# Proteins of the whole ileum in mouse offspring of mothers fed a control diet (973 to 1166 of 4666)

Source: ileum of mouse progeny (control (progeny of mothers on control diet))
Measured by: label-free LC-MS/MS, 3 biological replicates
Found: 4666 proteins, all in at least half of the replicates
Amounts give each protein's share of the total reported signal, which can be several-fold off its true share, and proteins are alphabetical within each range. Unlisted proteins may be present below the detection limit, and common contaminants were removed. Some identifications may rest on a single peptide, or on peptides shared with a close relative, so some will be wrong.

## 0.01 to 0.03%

| Gene | Description |
| --- | --- |
| Abcg2 | Broad substrate specificity ATP-binding cassette transporter ABCG2 |
| Acss2 | Acetyl-coenzyme A synthetase, cytoplasmic |
| Afg3l2 | Mitochondrial inner membrane m-AAA protease component AFG3L2 |
| Ap1g2 | AP-1 complex subunit gamma-like 2 |
| Ap3b1 | AP-3 complex subunit beta-1 |
| Ap3d1 | AP-3 complex subunit delta-1 |
| Apmap | Adipocyte plasma membrane-associated protein |
| Arl1 | ADP-ribosylation factor-like protein 1 |
| Arl8b | ADP-ribosylation factor-like protein 8B |
| Arpc5 | Actin-related protein 2/3 complex subunit 5 |
| Atad1 | Outer mitochondrial transmembrane helix translocase |
| Atad3a | ATPase family AAA domain-containing protein 3A |
| Atp5f1d | ATP synthase F(1) complex subunit delta, mitochondrial |
| Atp5me | ATP synthase F(0) complex subunit e, mitochondrial |
| Atp5mg | ATP synthase F(0) complex subunit g, mitochondrial |
| Atp5mj | ATP synthase F(0) complex subunit j, mitochondrial |
| Bche | Cholinesterase |
| Blvra | Biliverdin reductase A |
| Bsg | Basigin |
| Btf3 | Transcription factor BTF3 |
| Cacybp | Calcyclin-binding protein |
| Cad | Multifunctional protein CAD |
| Capg | Macrophage-capping protein |
| Capns1 | Calpain small subunit 1 |
| Casp6 | Caspase-6 |
| Casp8 | Caspase-8 |
| Cd2ap | CD2-associated protein |
| Cdc37 | Hsp90 co-chaperone Cdc37 |
| Cdhr2 | Cadherin-related family member 2 |
| Cisd1 | CDGSH iron-sulfur domain-containing protein 1 |
| Ckap4 | Cytoskeleton-associated protein 4 |
| Cldn3 | Claudin-3 |
| Cmbl | Carboxymethylenebutenolidase homolog |
| Coasy | Bifunctional coenzyme A synthase |
| Coro7 | Coronin-7 |
| Cox5b | Cytochrome c oxidase subunit 5B, mitochondrial |
| Cox6b1 | Cytochrome c oxidase subunit 6B1 |
| Ctsb | Cathepsin B |
| Cubn | Cubilin |
| Cyb5a | Cytochrome b5 |
| Cyb5b | Cytochrome b5 type B |
| Cyrib | CYFIP-related Rac1 interactor B |
| Dbi | Acyl-CoA-binding protein |
| Dcps | m7GpppX diphosphatase |
| Ddx39a | ATP-dependent RNA helicase DDX39A |
| Ddx6 | Probable ATP-dependent RNA helicase DDX6 |
| Dgat1 | Diacylglycerol O-acyltransferase 1 |
| Dhrs7b | Dehydrogenase/reductase SDR family member 7B |
| Diaph1 | Protein diaphanous homolog 1 |
| Ech1 | Delta(3,5)-Delta(2,4)-dienoyl-CoA isomerase, mitochondrial |
| Eif4g2 | Eukaryotic translation initiation factor 4 gamma 2 |
| Eif6 | Eukaryotic translation initiation factor 6 |
| Eml4 | Echinoderm microtubule-associated protein-like 4 |
| Ephx1 | Epoxide hydrolase 1 |
| Fahd1 | Oxaloacetate tautomerase FAHD1, mitochondrial |
| FAM120A | Constitutive coactivator of PPAR-gamma-like protein 1 |
| Fkbp2 | Peptidyl-prolyl cis-trans isomerase FKBP2 |
| Flnc | Filamin-C |
| Galm | Galactose mutarotase |
| Gclc | Glutamate--cysteine ligase catalytic subunit |
| Glg1 | Golgi apparatus protein 1 |
| Glod5 | Glyoxalase domain-containing protein 5 |
| Glrx3 | Glutaredoxin-3 |
| Gmppa | Mannose-1-phosphate guanylyltransferase regulatory subunit alpha |
| Gmps | GMP synthase [glutamine-hydrolyzing] |
| Gna13 | Guanine nucleotide-binding protein subunit alpha-13 |
| Gnai3 | Guanine nucleotide-binding protein G(i) subunit alpha-3 |
| Gpx1 | Glutathione peroxidase 1 |
| Gstk1 | Glutathione S-transferase kappa 1 |
| Gstm2 | Glutathione S-transferase Mu 2 |
| Gstz1 | Maleylacetoacetate isomerase |
| H2az1 | Histone H2A.Z |
| Hdac1 | Histone deacetylase 1 |
| Hibch | 3-hydroxyisobutyryl-CoA hydrolase, mitochondrial |
| Hmgcl | Hydroxymethylglutaryl-CoA lyase, mitochondrial |
| Hnrnpa0 | Heterogeneous nuclear ribonucleoprotein A0 |
| Hnrnpul1 | Heterogeneous nuclear ribonucleoprotein U-like protein 1 |
| Hspa2 | Heat shock-related 70 kDa protein 2 |
| Hspb1 | Heat shock protein beta-1 |
| Ide | Insulin-degrading enzyme |
| Ighm | Immunoglobulin heavy constant mu |
| Impa1 | Inositol monophosphatase 1 |
| Itga1 | Integrin alpha-1 |
| Ivd | Isovaleryl-CoA dehydrogenase, mitochondrial |
| Lpcat3 | Lysophospholipid acyltransferase 5 |
| Mars1 | Methionine--tRNA ligase, cytoplasmic |
| Mcam | Cell surface glycoprotein MUC18 |
| Mcm5 | DNA replication licensing factor MCM5 |
| Mecr | Enoyl-[acyl-carrier-protein] reductase, mitochondrial |
| Mpc2 | Mitochondrial pyruvate carrier 2 |
| Mpdu1 | Mannose-P-dolichol utilization defect 1 protein |
| Mtatp8 | ATP synthase F(0) complex subunit 8 |
| Mtco1 | Cytochrome c oxidase subunit 1 |
| Myo18a | Unconventional myosin-XVIIIa |
| Naa15 | N-alpha-acetyltransferase 15, NatA auxiliary subunit |
| Nap1l4 | Nucleosome assembly protein 1-like 4 |
| Naxe | NAD(P)H-hydrate epimerase |
| Ndufa12 | NADH dehydrogenase [ubiquinone] 1 alpha subcomplex subunit 12 |
| Ndufa13 | NADH dehydrogenase [ubiquinone] 1 alpha subcomplex subunit 13 |
| Ndufa8 | NADH dehydrogenase [ubiquinone] 1 alpha subcomplex subunit 8 |
| Ndufb10 | NADH dehydrogenase [ubiquinone] 1 beta subcomplex subunit 10 |
| Nedd4 | E3 ubiquitin-protein ligase NEDD4 |
| Niban1 | Protein Niban 1 |
| Nit2 | Omega-amidase NIT2 |
| Nop58 | Nucleolar protein 58 |
| Nsdhl | Sterol-4-alpha-carboxylate 3-dehydrogenase, decarboxylating |
| Nudt21 | Cleavage and polyadenylation specificity factor subunit 5 |
| Numa1 | Nuclear mitotic apparatus protein 1 |
| Ociad2 | OCIA domain-containing protein 2 |
| Ostf1 | Osteoclast-stimulating factor 1 |
| Otub1 | Ubiquitin thioesterase OTUB1 |
| Pacsin2 | Protein kinase C and casein kinase substrate in neurons protein 2 |
| Paics | Bifunctional phosphoribosylaminoimidazole carboxylase/phosphoribosylaminoimidazole succinocarboxamide synthetase |
| Pak2 | Serine/threonine-protein kinase PAK 2 |
| Pccb | Propionyl-CoA carboxylase beta chain, mitochondrial |
| Pck2 | Phosphoenolpyruvate carboxykinase [GTP], mitochondrial |
| Pcyox1 | Prenylcysteine oxidase 1 |
| Pdcd4 | Programmed cell death protein 4 |
| Pdia5 | Protein disulfide-isomerase A5 |
| Pdlim1 | PDZ and LIM domain protein 1 |
| Pdlim5 | PDZ and LIM domain protein 5 |
| Pfas | Phosphoribosylformylglycinamidine synthase |
| Pgp | Glycerol-3-phosphate phosphatase |
| Pm20d1 | N-fatty-acyl-amino acid synthase/hydrolase PM20D1 |
| Ppp1ca | Serine/threonine-protein phosphatase PP1-alpha catalytic subunit |
| Ppp5c | Serine/threonine-protein phosphatase 5 |
| Prelp | Prolargin |
| Prkcd | Protein kinase C delta type |
| Prkcsh | Glucosidase 2 subunit beta |
| Prmt1 | Protein arginine N-methyltransferase 1 |
| Prpsap1 | Phosphoribosyl pyrophosphate synthase-associated protein 1 |
| Prxl2b | Prostamide/prostaglandin F synthase |
| Psmb6 | Proteasome subunit beta type-6 |
| Psmb8 | Proteasome subunit beta type-8 |
| Psmd14 | 26S proteasome non-ATPase regulatory subunit 14 |
| Psmd5 | 26S proteasome non-ATPase regulatory subunit 5 |
| Psmd8 | 26S proteasome non-ATPase regulatory subunit 8 |
| Ptgr3 | Prostaglandin reductase-3 |
| Ptpa | Serine/threonine-protein phosphatase 2A activator |
| Ptprc | Receptor-type tyrosine-protein phosphatase C |
| Pycr3 | Pyrroline-5-carboxylate reductase 3 |
| Qdpr | Dihydropteridine reductase |
| Rab6a | Ras-related protein Rab-6A |
| Rac2 | Ras-related C3 botulinum toxin substrate 2 |
| Raly | RNA-binding protein Raly |
| Rangap1 | Ran GTPase-activating protein 1 |
| Rbm47 | RNA-binding protein 47 |
| Rdh11 | Retinol dehydrogenase 11 |
| Rpl36 | Large ribosomal subunit protein eL36 |
| Rpl37a | Large ribosomal subunit protein eL43 |
| Rps6ka3 | Ribosomal protein S6 kinase alpha-3 |
| Sdhc | Succinate dehydrogenase cytochrome b560 subunit, mitochondrial |
| Sec11a | Signal peptidase complex catalytic subunit SEC11A |
| Sec13 | Protein SEC13 homolog |
| Sec23b | Protein transport protein Sec23B |
| Sec24a | Protein transport protein Sec24A |
| Septin2 | Septin-2 |
| Slc25a20 | Mitochondrial carnitine/acylcarnitine carrier protein |
| Smc1a | Structural maintenance of chromosomes protein 1A |
| Snrpe | Small nuclear ribonucleoprotein E |
| Snx2 | Sorting nexin-2 |
| Snx5 | Sorting nexin-5 |
| Snx9 | Sorting nexin-9 |
| Srm | Spermidine synthase |
| Srsf7 | Serine/arginine-rich splicing factor 7 |
| Ssr1 | Translocon-associated protein subunit alpha |
| Ssr4 | Translocon-associated protein subunit delta |
| St13 | Hsc70-interacting protein |
| Stat1 | Signal transducer and activator of transcription 1 |
| Stat3 | Signal transducer and activator of transcription 3 |
| Strap | Serine-threonine kinase receptor-associated protein |
| Synj2 | Synaptojanin-2 |
| Tapbp | Tapasin |
| Tes | Testin |
| Tfrc | Transferrin receptor protein 1 |
| Thop1 | Thimet oligopeptidase |
| Timm50 | Mitochondrial import inner membrane translocase subunit TIM50 |
| Tjp2 | Tight junction protein 2 |
| Tomm40 | Mitochondrial import receptor subunit TOM40 homolog |
| Top2b | DNA topoisomerase 2-beta |
| Tpd52 | Tumor protein D52 |
| Tpm3 | Tropomyosin alpha-3 chain |
| Tpp2 | Tripeptidyl-peptidase 2 |
| Tpt1 | Translationally-controlled tumor protein |
| Trim31 | E3 ubiquitin-protein ligase TRIM31 |
| Tsn | Translin |
| Ttc38 | Tetratricopeptide repeat protein 38 |
| Tubb2a | Tubulin beta-2A chain |
| Txnl1 | Thioredoxin-like protein 1 |
| Uap1l1 | UDP-N-acetylhexosamine pyrophosphorylase-like protein 1 |
| Ube2v1 | Ubiquitin-conjugating enzyme E2 variant 1 |
| Ugt2a3 | UDP-glucuronosyltransferase 2A3 |
| Uqcr10 | Cytochrome b-c1 complex subunit 9 |
| Usp14 | Ubiquitin carboxyl-terminal hydrolase 14 |